**HSP protein (ZEAMMB73_Zm00001d052855), Zea mays**

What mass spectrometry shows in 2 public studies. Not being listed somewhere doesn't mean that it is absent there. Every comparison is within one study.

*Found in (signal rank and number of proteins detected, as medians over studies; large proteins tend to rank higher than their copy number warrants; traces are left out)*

- embryo | rank 160 of 1700 (1 study)
- callus | rank 740 of 1400 (1 study)
- leaf | rank 960 of 1700 (1 study)

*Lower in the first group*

- callus induced from immature embryo (one month) vs immature embryo, in callus induced in culture from immature zygotic embryos of maize Tuxpeño VS-535 vs immature zygotic embryos of maize Tuxpeño VS-535: 4.3-fold (n=3)
- callus induced from mature embryo (one month) vs mature embryo, in callus induced in culture from mature zygotic embryos of maize Tuxpeño VS-535 vs mature zygotic embryos of maize Tuxpeño VS-535: 1.9-fold (n=3)
- mature embryo vs immature embryo, in mature zygotic embryos of maize Tuxpeño VS-535 vs immature zygotic embryos of maize Tuxpeño VS-535: 1.8-fold (n=3)